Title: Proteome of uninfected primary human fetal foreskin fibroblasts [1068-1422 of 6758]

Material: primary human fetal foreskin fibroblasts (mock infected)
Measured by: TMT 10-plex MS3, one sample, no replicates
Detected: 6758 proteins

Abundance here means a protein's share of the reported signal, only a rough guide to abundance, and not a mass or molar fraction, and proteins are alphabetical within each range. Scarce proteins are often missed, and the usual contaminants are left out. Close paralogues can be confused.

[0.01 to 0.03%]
gene	accession	protein_name
ABCC1	P33527	Multidrug resistance-associated protein 1
ACACA	Q13085	Acetyl-CoA carboxylase 1
ACAD9	Q9H845	Complex I assembly factor ACAD9, mitochondrial
ACBD3	Q9H3P7	Golgi resident protein GCP60
ACOT9	Q9Y305	Acyl-coenzyme A thioesterase 9, mitochondrial
ADAM9	Q13443	Disintegrin and metalloproteinase domain-containing protein 9
ADD1	P35611	Alpha-adducin
AFDN	P55196	Afadin
AGPS	O00116	Alkyldihydroxyacetonephosphate synthase, peroxisomal
AHCYL2	Q96HN2	Adenosylhomocysteinase 3
AKAP13	Q12802	A-kinase anchor protein 13
AKAP8	O43823	A-kinase anchor protein 8
AKT1	P31749	RAC-alpha serine/threonine-protein kinase
ALDH1A1	P00352	Aldehyde dehydrogenase 1A1
ALYREF	Q86V81	THO complex subunit 4
ANKFY1	Q9P2R3	Rabankyrin-5
ANO10	Q9NW15	Anoctamin-10
ANO6	Q4KMQ2	Anoctamin-6
AP1B1	Q10567	AP-1 complex subunit beta-1
ARFGEF1	Q9Y6D6	Brefeldin A-inhibited guanine nucleotide-exchange protein 1
ARHGDIA	P52565	Rho GDP-dissociation inhibitor 1
ARMC8	Q8IUR7	Armadillo repeat-containing protein 8
ARPC3	O15145	Actin-related protein 2/3 complex subunit 3
ARPC4	P59998	Actin-related protein 2/3 complex subunit 4
ASL	P04424	Argininosuccinate lyase
ATAD1	Q8NBU5	Outer mitochondrial transmembrane helix translocase
ATP1A3	P13637	Sodium/potassium-transporting ATPase subunit alpha-3
ATP6V1A	P38606	V-type proton ATPase catalytic subunit A
ATP6V1C1	P21283	V-type proton ATPase subunit C 1
ATXN2	Q99700	Ataxin-2
BAG2	O95816	BAG family molecular chaperone regulator 2
BASP1	P80723	Brain acid soluble protein 1
BIRC6	Q9NR09	Dual E2 ubiquitin-conjugating enzyme/E3 ubiquitin-protein ligase BIRC6
BMS1	Q14692	Ribosome biogenesis protein BMS1 homolog
BOD1L1	Q8NFC6	Biorientation of chromosomes in cell division protein 1-like 1
BTF3	P20290	Transcription factor BTF3
BUB3	O43684	Mitotic checkpoint protein BUB3
BYSL	Q13895	Bystin
CAB39	Q9Y376	Calcium-binding protein 39
CACNA2D1	P54289	Voltage-dependent calcium channel subunit alpha-2/delta-1
CAPG	P40121	Macrophage-capping protein
CAPRIN1	Q14444	Caprin-1
CAPZA2	P47755	F-actin-capping protein subunit alpha-2
CBR1	P16152	Carbonyl reductase [NADPH] 1
CCN2	P29279	CCN family member 2
CD248	Q9HCU0	Endosialin
CDC27	P30260	Cell division cycle protein 27 homolog
CDC37	Q16543	Hsp90 co-chaperone Cdc37
CDC5L	Q99459	Cell division cycle 5-like protein
CDC73	Q6P1J9	Parafibromin
CDH13	P55290	Cadherin-13
CDH2	P19022	Cadherin-2
CEMIP	Q8WUJ3	Cell migration-inducing and hyaluronan-binding protein
CENPF	P49454	Centromere protein F
CEP170	Q5SW79	Centrosomal protein of 170 kDa
CLTA	P09496	Clathrin light chain A
CNTNAP1	P78357	Contactin-associated protein 1
COG6	Q9Y2V7	Conserved oligomeric Golgi complex subunit 6
COG7	P83436	Conserved oligomeric Golgi complex subunit 7
COL5A2	P05997	Collagen alpha-2(V) chain
COPS5	Q92905	COP9 signalosome complex subunit 5
CPNE1	Q99829	Copine-1
CPOX	P36551	Oxygen-dependent coproporphyrinogen-III oxidase, mitochondrial
CRYAB	P02511	Alpha-crystallin B chain
CSTF2T	Q9H0L4	Cleavage stimulation factor subunit 2 tau variant
CSTF3	Q12996	Cleavage stimulation factor subunit 3
CUL1	Q13616	Cullin-1
CUL4A	Q13619	Cullin-4A
CUX1	P39880	Homeobox protein cut-like 1
CYFIP2	Q96F07	Cytoplasmic FMR1-interacting protein 2
CYP51A1	Q16850	Lanosterol 14-alpha demethylase
DBI	P07108	Acyl-CoA-binding protein
DDAH1	O94760	N(G),N(G)-dimethylarginine dimethylaminohydrolase 1
DDX42	Q86XP3	ATP-dependent RNA helicase DDX42
DGKA	P23743	Diacylglycerol kinase alpha
DHX36	Q9H2U1	ATP-dependent DNA/RNA helicase DHX36
DHX8	Q14562	ATP-dependent RNA helicase DHX8
DIDO1	Q9BTC0	Death-inducer obliterator 1
DKC1	O60832	H/ACA ribonucleoprotein complex subunit DKC1
DLAT	P10515	Dihydrolipoyllysine-residue acetyltransferase component of pyruvate dehydrogenase complex, mitochondrial
DLD	P09622	Dihydrolipoyl dehydrogenase, mitochondrial
DNAJC3	Q13217	DnaJ homolog subfamily C member 3
DNAJC7	Q99615	DnaJ homolog subfamily C member 7
DNAJC8	O75937	DnaJ homolog subfamily C member 8
DNM2	P50570	Dynamin-2
DNMT1	P26358	DNA (cytosine-5)-methyltransferase 1
DPP7	Q9UHL4	Dipeptidyl peptidase 2
DTYMK	P23919	Thymidylate kinase
EBNA1BP2	Q99848	Probable rRNA-processing protein EBP2
EEFSEC	P57772	Selenocysteine-specific elongation factor
EIF2AK2	P19525	Interferon-induced, double-stranded RNA-activated protein kinase
EIF2AK4	Q9P2K8	eIF-2-alpha kinase GCN2
EIF3H	O15372	Eukaryotic translation initiation factor 3 subunit H
EIF3M	Q7L2H7	Eukaryotic translation initiation factor 3 subunit M
EIF4E	P06730	Eukaryotic translation initiation factor 4E
EIF4H	Q15056	Eukaryotic translation initiation factor 4H
ELAC2	Q9BQ52	Zinc phosphodiesterase ELAC protein 2
ELAVL1	Q15717	ELAV-like protein 1
EMD	P50402	Emerin
EMILIN1	Q9Y6C2	EMILIN-1
EML4	Q9HC35	Echinoderm microtubule-associated protein-like 4
EOGT	Q5NDL2	EGF domain-specific O-linked N-acetylglucosamine transferase
EPHA2	P29317	Ephrin type-A receptor 2
EPS15L1	Q9UBC2	Epidermal growth factor receptor substrate 15-like 1
ERBIN	Q96RT1	Erbin
ERGIC3	Q9Y282	Endoplasmic reticulum-Golgi intermediate compartment protein 3
ERO1A	Q96HE7	ERO1-like protein alpha
FAM98A	Q8NCA5	Protein FAM98A
FBLN2	P98095	Fibulin-2
FILIP1L	Q4L180	Filamin A-interacting protein 1-like
FKBP7	Q9Y680	Peptidyl-prolyl cis-trans isomerase FKBP7
FUS	P35637	RNA-binding protein FUS
FYCO1	Q9BQS8	FYVE and coiled-coil domain-containing protein 1
GATD3	P0DPI2	Glutamine amidotransferase-like class 1 domain-containing protein 3, mitochondrial
GEMIN5	Q8TEQ6	Gem-associated protein 5
GFM1	Q96RP9	Elongation factor G, mitochondrial
GIGYF2	Q6Y7W6	GRB10-interacting GYF protein 2
GIT2	Q14161	ARF GTPase-activating protein GIT2
GLB1	P16278	Beta-galactosidase
GLOD4	Q9HC38	Glyoxalase domain-containing protein 4
GMFB	P60983	Glia maturation factor beta
GNB2	P62879	Guanine nucleotide-binding protein G(I)/G(S)/G(T) subunit beta-2
GNL2	Q13823	Nucleolar GTP-binding protein 2
GNS	P15586	N-acetylglucosamine-6-sulfatase
GOLGA2	Q08379	Golgin subfamily A member 2
GOLGA5	Q8TBA6	Golgin subfamily A member 5
GOLIM4	O00461	Golgi integral membrane protein 4
GSS	P48637	Glutathione synthetase
GSTK1	Q9Y2Q3	Glutathione S-transferase kappa 1
GSTM1	P09488	Glutathione S-transferase Mu 1
GTF3C1	Q12789	General transcription factor 3C polypeptide 1
GULP1	Q9UBP9	PTB domain-containing engulfment adapter protein 1
HDGF	P51858	Hepatoma-derived growth factor
HECTD1	Q9ULT8	E3 ubiquitin-protein ligase HECTD1
HEXA	P06865	Beta-hexosaminidase subunit alpha
HINT1	P49773	Adenosine 5'-monophosphoramidase HINT1
HMBS	P08397	Porphobilinogen deaminase
HMGB2	P26583	High mobility group protein B2
HMGN2	P05204	Non-histone chromosomal protein HMG-17
HNRNPAB	Q99729	Heterogeneous nuclear ribonucleoprotein A/B
HNRNPF	P52597	Heterogeneous nuclear ribonucleoprotein F
HTATSF1	O43719	17S U2 SnRNP complex component HTATSF1
IDE	P14735	Insulin-degrading enzyme
IDH3A	P50213	Isocitrate dehydrogenase [NAD] subunit alpha, mitochondrial
IGFBP4	P22692	Insulin-like growth factor-binding protein 4
INF2	Q27J81	Inverted formin-2
ITPR2	Q14571	Inositol 1,4,5-trisphosphate-gated calcium channel ITPR2
JAK1	P23458	Tyrosine-protein kinase JAK1
KANK2	Q63ZY3	KN motif and ankyrin repeat domain-containing protein 2
KIDINS220	Q9ULH0	Kinase D-interacting substrate of 220 kDa
KIF11	P52732	Kinesin-like protein KIF11
LAMB2	P55268	Laminin subunit beta-2
LAMP1	P11279	Lysosome-associated membrane glycoprotein 1
LARP4B	Q92615	La-related protein 4B
LONP1	P36776	Lon protease homolog, mitochondrial
LSS	P48449	Lanosterol synthase
MAGOHB	Q96A72	Protein mago nashi homolog 2
MAN2A1	Q16706	Alpha-mannosidase 2
MAP2K1	Q02750	Dual specificity mitogen-activated protein kinase kinase 1
MBNL1	Q9NR56	Muscleblind-like protein 1
MCM2	P49736	DNA replication licensing factor MCM2
MCM3	P25205	DNA replication licensing factor MCM3
MCM4	P33991	DNA replication licensing factor MCM4
MCM6	Q14566	DNA replication licensing factor MCM6
MCM7	P33993	DNA replication licensing factor MCM7
MDH1	P40925	Malate dehydrogenase, cytoplasmic
MESD	Q14696	LRP chaperone MESD
MFGE8	Q08431	Lactadherin
MFN2	O95140	Mitofusin-2
MMUT	P22033	Methylmalonyl-CoA mutase, mitochondrial
MOV10	Q9HCE1	Helicase MOV-10
MOXD1	Q6UVY6	DBH-like monooxygenase protein 1
MRPL3	P09001	Large ribosomal subunit protein uL3m
MYDGF	Q969H8	Myeloid-derived growth factor
MYO1D	O94832	Unconventional myosin-Id
NAA10	P41227	N-alpha-acetyltransferase 10
NEK7	Q8TDX7	Serine/threonine-protein kinase Nek7
NIPSNAP2	O75323	Protein NipSnap homolog 2
NMD3	Q96D46	60S ribosomal export protein NMD3
NOC3L	Q8WTT2	Nucleolar complex protein 3 homolog
NSDHL	Q15738	Sterol-4-alpha-carboxylate 3-dehydrogenase, decarboxylating
NUDT5	Q9UKK9	ADP-sugar pyrophosphatase
NUFIP2	Q7Z417	FMR1-interacting protein NUFIP2
NUP155	O75694	Nuclear pore complex protein Nup155
NUP54	Q7Z3B4	Nucleoporin p54
OAT	P04181	Ornithine aminotransferase, mitochondrial
OGA	O60502	Protein O-GlcNAcase
OSBP	P22059	Oxysterol-binding protein 1
OXCT1	P55809	Succinyl-CoA:3-ketoacid coenzyme A transferase 1, mitochondrial
PAICS	P22234	Bifunctional phosphoribosylaminoimidazole carboxylase/phosphoribosylaminoimidazole succinocarboxamide synthetase
PAK2	Q13177	Serine/threonine-protein kinase PAK 2
PAK3	O75914	Serine/threonine-protein kinase PAK 3
PAPSS1	O43252	Bifunctional 3'-phosphoadenosine 5'-phosphosulfate synthase 1
PBRM1	Q86U86	Protein polybromo-1
PCM1	Q15154	Pericentriolar material 1 protein
PCNA	P12004	Proliferating cell nuclear antigen
PCOLCE	Q15113	Procollagen C-endopeptidase enhancer 1
PDAP1	Q13442	28 kDa heat- and acid-stable phosphoprotein
PDCD5	O14737	Programmed cell death protein 5
PDLIM1	O00151	PDZ and LIM domain protein 1
PDPK1	O15530	3-phosphoinositide-dependent protein kinase 1
PDXDC1	Q6P996	Pyridoxal-dependent decarboxylase domain-containing protein 1
PEA15	Q15121	Astrocytic phosphoprotein PEA-15
PI4KA	P42356	Phosphatidylinositol 4-kinase alpha
PIGT	Q969N2	GPI-anchor transamidase component PIGT
PIK3C3	Q8NEB9	Phosphatidylinositol 3-kinase catalytic subunit type 3
PIP4K2B	P78356	Phosphatidylinositol 5-phosphate 4-kinase type-2 beta
PLBD2	Q8NHP8	Putative phospholipase B-like 2
PLCB3	Q01970	1-phosphatidylinositol 4,5-bisphosphate phosphodiesterase beta-3
PLXNA1	Q9UIW2	Plexin-A1
PNPLA6	Q8IY17	Patatin-like phospholipase domain-containing protein 6
PNPT1	Q8TCS8	Polyribonucleotide nucleotidyltransferase 1, mitochondrial
POFUT1	Q9H488	GDP-fucose protein O-fucosyltransferase 1
POLDIP3	Q9BY77	Polymerase delta-interacting protein 3
POP1	Q99575	Ribonucleases P/MRP protein subunit POP1
POR	P16435	NADPH--cytochrome P450 reductase
PPME1	Q9Y570	Protein phosphatase methylesterase 1
PPP1CA	P62136	Serine/threonine-protein phosphatase PP1-alpha catalytic subunit
PPP2R1A	P30153	Serine/threonine-protein phosphatase 2A 65 kDa regulatory subunit A alpha isoform
PPP6R3	Q5H9R7	Serine/threonine-protein phosphatase 6 regulatory subunit 3
PRKAA1	Q13131	5'-AMP-activated protein kinase catalytic subunit alpha-1
PRKCA	P17252	Protein kinase C alpha type
PRPF4	O43172	U4/U6 small nuclear ribonucleoprotein Prp4
PSMA2	P25787	Proteasome subunit alpha type-2
PSMA3	P25788	Proteasome subunit alpha type-3
PSMA6	P60900	Proteasome subunit alpha type-6
PSMB3	P49720	Proteasome subunit beta type-3
PSMB5	P28074	Proteasome subunit beta type-5
PSMD4	P55036	26S proteasome non-ATPase regulatory subunit 4
PSMD5	Q16401	26S proteasome non-ATPase regulatory subunit 5
PSMD6	Q15008	26S proteasome non-ATPase regulatory subunit 6
PSMD8	P48556	26S proteasome non-ATPase regulatory subunit 8
PTBP1	P26599	Polypyrimidine tract-binding protein 1
PTMS	P20962	Parathymosin
PTPN12	Q05209	Tyrosine-protein phosphatase non-receptor type 12
PYCR2	Q96C36	Pyrroline-5-carboxylate reductase 2
QKI	Q96PU8	KH domain-containing RNA-binding protein QKI
RAB2B	Q8WUD1	Ras-related protein Rab-2B
RALY	Q9UKM9	RNA-binding protein Raly
RANBP1	P43487	Ran-specific GTPase-activating protein
RAP1BL	A6NIZ1	Ras-related protein Rap-1b-like protein
RAPH1	Q70E73	Ras-associated and pleckstrin homology domains-containing protein 1
RASA2	Q15283	Ras GTPase-activating protein 2
RBBP6	Q7Z6E9	E3 ubiquitin-protein ligase RBBP6
RBM10	P98175	RNA-binding protein 10
RBM17	Q96I25	Splicing factor 45
RBM28	Q9NW13	RNA-binding protein 28
RBM3	P98179	RNA-binding protein 3
RBMX	P38159	RNA-binding motif protein, X chromosome
REEP5	Q00765	Receptor expression-enhancing protein 5
RETSAT	Q6NUM9	All-trans-retinol 13,14-reductase
RHEB	Q15382	GTP-binding protein Rheb
RNF40	O75150	E3 ubiquitin-protein ligase BRE1B
RNH1	P13489	Ribonuclease inhibitor
RNMT	O43148	mRNA cap guanine-N(7) methyltransferase
RPA1	P27694	Replication protein A 70 kDa DNA-binding subunit
RPAP3	Q9H6T3	RNA polymerase II-associated protein 3
RPL14	P50914	Large ribosomal subunit protein eL14
RPL30	P62888	Large ribosomal subunit protein eL30
RPL34	P49207	Large ribosomal subunit protein eL34
RPLP2	P05387	Large ribosomal subunit protein P2
RPS26	P62854	Small ribosomal subunit protein eS26
RRAS	P10301	Ras-related protein R-Ras
RRM2	P31350	Ribonucleoside-diphosphate reductase subunit M2
RRP1B	Q14684	Ribosomal RNA processing protein 1 homolog B
RTF1	Q92541	RNA polymerase-associated protein RTF1 homolog
RUFY1	Q96T51	RUN and FYVE domain-containing protein 1
S100A10	P60903	Protein S100-A10
S100A13	Q99584	Protein S100-A13
S100A4	P26447	Protein S100-A4
SAFB2	Q14151	Scaffold attachment factor B2
SARS1	P49591	Serine--tRNA ligase, cytoplasmic
SCFD1	Q8WVM8	Sec1 family domain-containing protein 1
SCRIB	Q14160	Protein scribble homolog
SCYL1	Q96KG9	N-terminal kinase-like protein
SDAD1	Q9NVU7	Protein SDA1 homolog
SDF4	Q9BRK5	45 kDa calcium-binding protein
SDHB	P21912	Succinate dehydrogenase [ubiquinone] iron-sulfur subunit, mitochondrial
SEC13	P55735	Protein SEC13 homolog
SEC16A	O15027	Protein transport protein Sec16A
SEC22B	O75396	Vesicle-trafficking protein SEC22b
SERPINB1	P30740	Leukocyte elastase inhibitor
SERPINB6	P35237	Serpin B6
SET	Q01105	Protein SET
SF1	Q15637	Splicing factor 1
SH3GL1	Q99961	Endophilin-A2
SKIC8	Q9GZS3	Superkiller complex protein 8
SLC25A5	P05141	ADP/ATP translocase 2
SLTM	Q9NWH9	SAFB-like transcription modulator
SMARCD2	Q92925	SWI/SNF-related matrix-associated actin-dependent regulator of chromatin subfamily D member 2
SMC2	O95347	Structural maintenance of chromosomes protein 2
SNRPA1	P09661	U2 small nuclear ribonucleoprotein A'
SNW1	Q13573	SNW domain-containing protein 1
SORD	Q00796	Sorbitol dehydrogenase
SPART	Q8N0X7	Spartin
SPTBN4	Q9H254	Spectrin beta chain, non-erythrocytic 4
SRI	P30626	Sorcin
SRM	P19623	Spermidine synthase
STAG2	Q8N3U4	Cohesin subunit SA-2
STAM	Q92783	Signal transducing adapter molecule 1
STAU1	O95793	Double-stranded RNA-binding protein Staufen homolog 1
STMN1	P16949	Stathmin
SUCLA2	Q9P2R7	Succinate--CoA ligase [ADP-forming] subunit beta, mitochondrial
SUGT1	Q9Y2Z0	Protein SGT1 homolog
SUMO3	P55854	Small ubiquitin-related modifier 3
SUPT5H	O00267	Transcription elongation factor SPT5
SYMPK	Q92797	Symplekin
SYNE3	Q6ZMZ3	Nesprin-3
SYNJ2	O15056	Synaptojanin-2
TBCB	Q99426	Tubulin-folding cofactor B
TCAF1	Q9Y4C2	TRPM8 channel-associated factor 1
TGOLN2	O43493	Trans-Golgi network integral membrane protein 2
THUMPD1	Q9NXG2	THUMP domain-containing protein 1
THY1	P04216	Thy-1 membrane glycoprotein
TJP2	Q9UDY2	Tight junction protein 2
TM9SF3	Q9HD45	Transmembrane 9 superfamily member 3
TNIK	Q9UKE5	TRAF2 and NCK-interacting protein kinase
TOR1AIP1	Q5JTV8	Torsin-1A-interacting protein 1
TPM2	P07951	Tropomyosin beta chain
TPX2	Q9ULW0	Targeting protein for Xklp2
TRA2B	P62995	Transformer-2 protein homolog beta
TRAP1	Q12931	Heat shock protein 75 kDa, mitochondrial
TRAPPC8	Q9Y2L5	Trafficking protein particle complex subunit 8
TRIM4	Q9C037	E3 ubiquitin-protein ligase TRIM4
TRMT10C	Q7L0Y3	tRNA methyltransferase 10 homolog C
TRRAP	Q9Y4A5	Transformation/transcription domain-associated protein
TTLL12	Q14166	Tubulin--tyrosine ligase-like protein 12
TXNDC12	O95881	Thioredoxin domain-containing protein 12
UAP1	Q16222	UDP-N-acetylhexosamine pyrophosphorylase
UBAP2L	Q14157	Ubiquitin-associated protein 2-like
UBE2I	P63279	SUMO-conjugating enzyme UBC9
UBE2N	P61088	Ubiquitin-conjugating enzyme E2 N
UBE2V1	Q13404	Ubiquitin-conjugating enzyme E2 variant 1
UFD1	Q92890	Ubiquitin recognition factor in ER-associated degradation protein 1
UQCRFS1	P47985	Cytochrome b-c1 complex subunit Rieske, mitochondrial
USP14	P54578	Ubiquitin carboxyl-terminal hydrolase 14
USP15	Q9Y4E8	Ubiquitin carboxyl-terminal hydrolase 15
USP47	Q96K76	Ubiquitin carboxyl-terminal hydrolase 47
UTP14A	Q9BVJ6	U3 small nucleolar RNA-associated protein 14 homolog A
UTP25	Q68CQ4	U3 small nucleolar RNA-associated protein 25 homolog
VASP	P50552	Vasodilator-stimulated phosphoprotein
VBP1	P61758	Prefoldin subunit 3
VPS26A	O75436	Vacuolar protein sorting-associated protein 26A
VPS39	Q96JC1	Vam6/Vps39-like protein
VPS45	Q9NRW7	Vacuolar protein sorting-associated protein 45
WASHC4	Q2M389	WASH complex subunit 4
WDR43	Q15061	WD repeat-containing protein 43
WLS	Q5T9L3	Protein wntless homolog
XPO5	Q9HAV4	Exportin-5
YBX3	P16989	Y-box-binding protein 3
YWHAB	P31946	14-3-3 protein beta/alpha
YWHAG	P61981	14-3-3 protein gamma
ZNF326	Q5BKZ1	DBIRD complex subunit ZNF326
ZNF638	Q14966	Zinc finger protein 638
ZW10	O43264	Centromere/kinetochore protein zw10 homolog